# fhs – Formate--tetrahydrofolate ligase, Staphylococcus aureus

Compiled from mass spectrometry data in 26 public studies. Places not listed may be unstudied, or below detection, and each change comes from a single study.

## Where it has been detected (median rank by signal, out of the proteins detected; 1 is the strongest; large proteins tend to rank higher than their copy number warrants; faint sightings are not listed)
cultured cells — #89 of 1300 (22 studies, middle half 24 to 150)

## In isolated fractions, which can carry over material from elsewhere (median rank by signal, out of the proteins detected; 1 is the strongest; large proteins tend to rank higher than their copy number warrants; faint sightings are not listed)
cultured cells, insoluble fraction — #27 of 600 (1 study)
cultured cells, cytoplasm — #39 of 730 (1 study)
cultured cells, cell surface — #45 of 750 (1 study)
cultured cells, culture medium — #73 of 590 (3 studies, 24 to 210)

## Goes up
Staphylococcus aureus NCTC8325 cultures in Mueller-Hinton broth; stationary phase vs exponential phase: 2× (n=4)
secreted proteins (TCA-precipitated culture supernatant) of Staphylococcus aureus USA300 LAC grown in TSB for 15 h; xdrA mutant vs wild type, stationary phase (15 h): 1.9× (n=3)
ciprofloxacin-resistant Staphylococcus aureus (strain NCTC 8325 background); A549 cell infection environment vs TSB medium: 3.3× (n=3)
Staphylococcus aureus USA300 JE2 strains grown in Mueller-Hinton broth; monensin-resistant mutant 1 vs susceptible parent strain: 1.9× (n=2)
Staphylococcus aureus USA300 JE2 strains grown in Mueller-Hinton broth; monensin-resistant mutant 2 vs susceptible parent strain: 2× (n=2)
Staphylococcus aureus USA300 JE2 strains grown in Mueller-Hinton broth; monensin-resistant mutant 3 vs susceptible parent strain: 1.4× (n=2)
Staphylococcus aureus USA300 JE2 strains grown in Mueller-Hinton broth; monensin-resistant mutant 4 vs susceptible parent strain: 2.2× (n=2)
cells of Staphylococcus aureus USA300 LAC grown in TSB; 16 h vs 3 h of growth: 2.1× (n=4)
secreted proteins from Staphylococcus aureus USA300 LAC cultures grown in TSB; 6 h vs 3 h of growth: 1.7× (n=4)
secreted proteins from Staphylococcus aureus USA300 LAC cultures grown in TSB; 16 h vs 3 h of growth: 4.6× (n=4)

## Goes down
ciprofloxacin-resistant Staphylococcus aureus (strain NCTC 8325 background) vs ciprofloxacin-sensitive Staphylococcus aureus (strain NCTC 8325 background); ciprofloxacin-resistant vs ciprofloxacin-sensitive strain, both in TSB medium: 2.2× (n=3)
Staphylococcus aureus USA300 LAC wild-type cells grown in TSB; 500 µM 2,2-dipyridyl (6 h) vs untreated: 2.6× (n=3)
Staphylococcus aureus USA300 JE2 cultures in BHI broth; cefazolin (16 µg/mL) vs untreated: 1.9× (n=3)
Staphylococcus aureus JE2 (MRSA) cultures grown on agar; growth in milk vs growth on BHI: 2.4× (n=5)
Staphylococcus aureus JE2 (MRSA) cultures grown on agar; growth in milk vs growth on bovine serum: 2.6× (n=5)
Staphylococcus aureus NCTC 8325 bacteria adhered to 3D-printed Ti-6Al-4V ELI surfaces for 8 h; TiO2 nanotube surface vs plain 3D-printed titanium surface: 1.7× (n=3)